## BioID proximity proteome of C-terminally tagged METTL3 in human HEK293 T-REx Flp-In cells, compared with nuclear-targeted BirA*

METTL3 is the catalytic subunit of the main mRNA m6A methyltransferase, which it forms with METTL14 and the accessory proteins WTAP, VIRMA, HAKAI (CBLL1) and ZC3H13. Human HEK293 T-REx Flp-In cells carrying a doxycycline-inducible METTL3 with BirA* at its C-terminus were induced and given biotin for 24 h. Proteins near the bait were captured on streptavidin beads. The comparison is with cells expressing BirA* fused to a nuclear localisation signal.

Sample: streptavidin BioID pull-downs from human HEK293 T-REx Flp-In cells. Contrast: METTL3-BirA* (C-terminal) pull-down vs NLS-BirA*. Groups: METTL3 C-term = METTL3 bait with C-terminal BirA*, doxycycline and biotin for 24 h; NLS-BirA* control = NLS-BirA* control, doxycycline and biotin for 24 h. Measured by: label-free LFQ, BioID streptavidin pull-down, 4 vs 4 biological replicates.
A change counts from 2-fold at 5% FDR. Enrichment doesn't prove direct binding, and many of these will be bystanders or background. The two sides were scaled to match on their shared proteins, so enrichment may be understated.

Of 1125 proteins tested, 140 were enriched.

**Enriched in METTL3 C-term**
* METTL3 [Q86U44]	59000-fold, 4/4 agree, q=1e-08
* VIRMA [Q69YN4]	510-fold, 4/4 agree, q=1e-08
* METTL14 [Q9HCE5]	340-fold, 4/4 agree, q=6e-07
* SUGT1 [Q9Y2Z0]	250-fold, 4/4 agree, q=4e-09
* FKBP4 [Q02790]	77-fold, 4/4 agree, q=6e-07
* CHFR [Q96EP1]	36-fold, 3/3 agree, q=5e-05
* NUDCD3 [Q8IVD9]	25-fold, 3/3 agree, q=3e-06
* CCT8 [P50990]	17-fold, 4/4 agree, q=2e-08
* HSP90AB1 [P08238]	15-fold, 4/4 agree, q=2e-07
* NUDC [Q9Y266]	14-fold, 4/4 agree, q=4e-08
* CBLL1 [Q75N03]	13-fold, 4/4 agree, q=5e-07
* DNAJC7 [Q99615]	11-fold, 3/3 agree, q=5e-05
* RPS27A/UBA52/UBB/… [P62979]	9-fold, 4/4 agree, q=2e-07
* CDC37 [Q16543]	6.6-fold, 4/4 agree, q=1e-06
* SALL2 [Q9Y467]	6.4-fold, 4/4 agree, q=7e-06
* CACYBP [Q9HB71]	5.7-fold, 4/4 agree, q=8e-06
* HSP90AA1 [P07900]	5.7-fold, 4/4 agree, q=1e-06
* RUVBL1 [Q9Y265]	5.1-fold, 4/4 agree, q=5e-07
* HSPA8 [P11142]	4.9-fold, 4/4 agree, q=5e-07
* RPL37A [P61513]	4.9-fold, 3/3 agree, q=0.009
* HSPA1B/HSPA1A [P0DMV9]	4.6-fold, 4/4 agree, q=8e-07
* CRK [P46108]	4.3-fold, 4/4 agree, q=4e-06
* UCHL1 [P09936]	4.3-fold, 3/3 agree, q=0.0003
* PSMD4 [P55036]	4.2-fold, 4/4 agree, q=9e-05
* YEATS2 [Q9ULM3]	4.1-fold, 4/4 agree, q=2e-06
* RPL36A [P83881]	4-fold, 3/3 agree, q=0.0005
* ARK2N [Q96B23]	3.9-fold, 3/3 agree, q=0.002
* RNF8 [O76064]	3.9-fold, 4/4 agree, q=0.0002
* MCCC1 [Q96RQ3]	3.9-fold, 4/4 agree, q=0.0003
* NCOR1 [O75376]	3.6-fold, 4/4 agree, q=8e-06
* CCT6A [P40227]	3.6-fold, 4/4 agree, q=6e-05
* CLTC [Q00610]	3.4-fold, 4/4 agree, q=0.002
* KNL1 [Q8NG31]	3.4-fold, 4/4 agree, q=1e-06
* SALL1 [Q9NSC2]	3.4-fold, 4/4 agree, q=0.0006
* LDHA [P00338]	3.3-fold, 4/4 agree, q=0.0004
* HSPH1 [Q92598]	3.3-fold, 4/4 agree, q=0.0003
* ARID5B [Q14865]	3.3-fold, 4/4 agree, q=0.003
* MACROH2A2 [Q9P0M6]	3.2-fold, 3/3 agree, q=0.005
* LIN54 [Q6MZP7]	3.1-fold, 4/4 agree, q=1e-05
* PCCA [P05165]	3.1-fold, 4/4 agree, q=0.005
* TPR [P12270]	3.1-fold, 4/4 agree, q=3e-05
* CHD8 [Q9HCK8]	3-fold, 4/4 agree, q=5e-05
* SRSF1 [Q07955]	3-fold, 4/4 agree, q=0.004
* BRIP1 [Q9BX63]	3-fold, 4/4 agree, q=6e-05
* GTF3C5 [Q9Y5Q8]	3-fold, 4/4 agree, q=0.0009
* EMSY [Q7Z589]	3-fold, 4/4 agree, q=2e-05
* WRNIP1 [Q96S55]	3-fold, 4/4 agree, q=0.0008
* GMEB2 [Q9UKD1]	2.9-fold, 2/2 agree, q=0.0009
* PSMC2 [P35998]	2.9-fold, 4/4 agree, q=8e-05
* CSTF2 [P33240]	2.9-fold, 4/4 agree, q=0.0002
* RPS15A [P62244]	2.9-fold, 4/4 agree, q=0.001
* HSPA4 [P34932]	2.8-fold, 4/4 agree, q=1e-05
* ZC3H13 [Q5T200]	2.8-fold, 4/4 agree, q=0.0003
* CKB [P12277]	2.8-fold, 4/4 agree, q=0.002
* GPKOW [Q92917]	2.7-fold, 4/4 agree, q=2e-05
* RPL11 [P62913]	2.7-fold, 4/4 agree, q=7e-05
* HNRNPF [P52597]	2.7-fold, 4/4 agree, q=5e-06
* VBP1 [P61758]	2.6-fold, 4/4 agree, q=0.0009
* RBM20 [Q5T481]	2.6-fold, 4/4 agree, q=6e-05
* SRCAP [Q6ZRS2]	2.6-fold, 4/4 agree, q=0.0002
* HCFC1 [P51610]	2.6-fold, 4/4 agree, q=6e-06
* TTF1 [Q15361]	2.5-fold, 4/4 agree, q=0.0005
* RPL36AL [Q969Q0]	2.5-fold, 4/4 agree, q=0.002
* STAT3 [P40763]	2.5-fold, 4/4 agree, q=9e-05
* RPL37 [P61927]	2.5-fold, 3/3 agree, q=0.003
* RPAP3 [Q9H6T3]	2.5-fold, 4/4 agree, q=0.0003
* NKAP [Q8N5F7]	2.5-fold, 4/4 agree, q=0.0001
* RPL23A [P62750]	2.4-fold, 4/4 agree, q=0.0001
* H1-0 [P07305]	2.4-fold, 4/4 agree, q=0.002
* RPS6 [P62753]	2.4-fold, 4/4 agree, q=5e-05
* PPP2R5D [Q14738]	2.4-fold, 2/2 agree, q=0.002
* PCYT1A [P49585]	2.4-fold, 4/4 agree, q=0.001
* NFRKB [Q6P4R8]	2.4-fold, 4/4 agree, q=0.0001
* RPL10/RPL10L [P27635]	2.4-fold, 4/4 agree, q=0.002
* MASTL [Q96GX5]	2.3-fold, 4/4 agree, q=0.008
* RBM15 [Q96T37]	2.3-fold, 4/4 agree, q=0.02
* GNL3 [Q9BVP2]	2.3-fold, 4/4 agree, q=0.0009
* RPL22 [P35268]	2.3-fold, 4/4 agree, q=0.0002
* E2F6 [O75461]	2.3-fold, 4/4 agree, q=0.0004
* EP400 [Q96L91]	2.3-fold, 4/4 agree, q=0.0002
* RPS8 [P62241]	2.3-fold, 4/4 agree, q=0.0001
* NCOA2 [Q15596]	2.3-fold, 4/4 agree, q=0.002
* BTAF1 [O14981]	2.3-fold, 4/4 agree, q=0.0003
* PPP6R3 [Q5H9R7]	2.3-fold, 4/4 agree, q=0.0003
* MEF2D [Q14814]	2.2-fold, 4/4 agree, q=0.0005
* SMARCE1 [Q969G3]	2.2-fold, 4/4 agree, q=0.0003
* ZCCHC17 [Q9NP64]	2.2-fold, 4/4 agree, q=0.0003
* WAC [Q9BTA9]	2.2-fold, 4/4 agree, q=0.0001
* H1-4 [P10412]	2.2-fold, 4/4 agree, q=0.0007
* SIRT1 [Q96EB6]	2.2-fold, 3/3 agree, q=0.01
* PABIR1 [Q96E09]	2.2-fold, 4/4 agree, q=0.002
* ZNF451 [Q9Y4E5]	2.2-fold, 4/4 agree, q=0.0002
* ZEB2 [O60315]	2.2-fold, 4/4 agree, q=0.007
* ZNF318 [Q5VUA4]	2.2-fold, 4/4 agree, q=1e-05
* RPL8 [P62917]	2.2-fold, 4/4 agree, q=0.001
* LYAR [Q9NX58]	2.2-fold, 4/4 agree, q=0.0003
* RPL6 [Q02878]	2.2-fold, 4/4 agree, q=0.002
* CCT7 [Q99832]	2.2-fold, 4/4 agree, q=0.03
* NCOR2 [Q9Y618]	2.2-fold, 4/4 agree, q=0.0007
* RPL29 [P47914]	2.2-fold, 4/4 agree, q=0.0002
* RPS3 [P23396]	2.2-fold, 4/4 agree, q=0.0002
* AKAP17A [Q02040]	2.2-fold, 4/4 agree, q=0.0005
* RPL27A [P46776]	2.1-fold, 4/4 agree, q=0.001
* HSPA5 [P11021]	2.1-fold, 3/3 agree, q=0.02
* TASOR2 [Q5VWN6]	2.1-fold, 4/4 agree, q=0.003
* MED27 [Q6P2C8]	2.1-fold, 4/4 agree, q=0.01
* RPL26L1 [Q9UNX3]	2.1-fold, 4/4 agree, q=0.0002
* PPP4R3A [Q6IN85]	2.1-fold, 4/4 agree, q=7e-05
* NOP16 [Q9Y3C1]	2.1-fold, 4/4 agree, q=0.003
* CAD [P27708]	2.1-fold, 3/3 agree, q=0.008
* KMT2D [O14686]	2.1-fold, 4/4 agree, q=0.0001
* TCP1 [P17987]	2.1-fold, 4/4 agree, q=0.0001
* RPL15 [P61313]	2.1-fold, 4/4 agree, q=0.001
* AASDH [Q4L235]	2.1-fold, 3/3 agree, q=0.004
* BCL7C [Q8WUZ0]	2.1-fold, 4/4 agree, q=0.001
* RACK1 [P63244]	2.1-fold, 4/4 agree, q=0.0003
* PC [P11498]	2.1-fold, 4/4 agree, q=0.002
* ALDH18A1 [P54886]	2.1-fold, 3/3 agree, q=0.002
* JMJD1C [Q15652]	2.1-fold, 4/4 agree, q=0.007
* RBM39 [Q14498]	2.1-fold, 4/4 agree, q=0.002
* UBA1 [P22314]	2.1-fold, 4/4 agree, q=0.0001
* MCM3 [P25205]	2.1-fold, 4/4 agree, q=0.0007
* SYMPK [Q92797]	2.1-fold, 4/4 agree, q=0.002
* RPL34 [P49207]	2.1-fold, 4/4 agree, q=0.002
* RPS4X/RPS4Y2 [P62701]	2.1-fold, 4/4 agree, q=0.0008
* RPL18 [Q07020]	2-fold, 4/4 agree, q=0.02
* RBM5 [P52756]	2-fold, 3/3 agree, q=0.004
* GOLGA5 [Q8TBA6]	2-fold, 2/2 agree, q=0.03
* NUDT5 [Q9UKK9]	2-fold, 4/4 agree, q=0.0008
* MGA [Q8IWI9]	2-fold, 4/4 agree, q=0.0001
* CFL1 [P23528]	2-fold, 3/3 agree, q=0.003

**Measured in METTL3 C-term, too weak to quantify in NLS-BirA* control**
* SHROOM3 [Q8TF72]	4/4 replicates
* STAT5B/STAT5A [P51692]	4/4 replicates
* DNAJA2 [O60884]	4/4 replicates
* NUDCD2 [Q8WVJ2]	4/4 replicates
* WTAP [Q15007]	4/4 replicates
* STIP1 [P31948]	4/4 replicates
* MCMBP [Q9BTE3]	4/4 replicates
* AIP [O00170]	4/4 replicates
* TTC4 [O95801]	4/4 replicates

The writer complex components VIRMA, METTL14, CBLL1 and WTAP are enriched, confirming that the fusion assembles with its known partners. A large set of HSP90 chaperone machinery, such as SUGT1, FKBP4, CDC37, STIP1 and the NUDC proteins, is also enriched. This chaperone signal may in part reflect folding of the overexpressed bait.